Uncharacterized protein (5567139), Aedes aegypti

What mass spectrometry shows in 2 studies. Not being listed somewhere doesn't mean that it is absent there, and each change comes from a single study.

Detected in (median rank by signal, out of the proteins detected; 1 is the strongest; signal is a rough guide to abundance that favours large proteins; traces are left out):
- larva  no. 200 of 860 (1 study)
- adult female  no. 270 of 450 (1 study)
- midgut  no. 780 of 2900 (1 study)